# SUMF2 – FGE-sulfatase domain-containing protein, Gallus gallus [F1NWF3]

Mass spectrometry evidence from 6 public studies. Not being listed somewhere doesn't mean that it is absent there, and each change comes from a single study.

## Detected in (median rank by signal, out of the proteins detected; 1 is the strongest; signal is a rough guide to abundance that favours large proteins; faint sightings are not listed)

embryonic fibroblasts | rank 93 of 2300 (1 study)
liver | rank 550 of 5300 (1 study)
DT40 cells | rank 3000 of 6100 (1 study)
brain | rank 3700 of 6300 (1 study)
chondrogenic micromass culture | rank 4000 of 5900 (1 study)

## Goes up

day 15 vs day 1 of chondrogenic culture — chondrogenic micromass cultures from chicken embryonic limb bud chondroprogenitor cells — 2x (n=3)
day 6 vs day 1 of chondrogenic culture — chondrogenic micromass cultures from chicken embryonic limb bud chondroprogenitor cells — 2.5x (n=3)

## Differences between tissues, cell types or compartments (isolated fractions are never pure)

migrasomes (collagen) vs cell body — Gallus gallus embryo cells — 2x higher (n=3)
migrasomes (trypsin) vs cell body — Gallus gallus embryo cells — 1.9x higher (n=2)